Title: Chaetomium thermophilum Helicase-like protein (CTHT_0012690)

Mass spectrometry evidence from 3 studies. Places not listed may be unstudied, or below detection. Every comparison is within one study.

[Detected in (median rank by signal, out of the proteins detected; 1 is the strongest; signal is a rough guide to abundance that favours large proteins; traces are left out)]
cultured cells — rank 2700 of 5000 (1 study)
mycelium — rank 2500 of 3700 (1 study)

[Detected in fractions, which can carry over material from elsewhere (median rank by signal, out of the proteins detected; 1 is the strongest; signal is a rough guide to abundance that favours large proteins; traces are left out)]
cultured cells, high-molecular-weight SEC fractions — rank 870 of 3000 (1 study)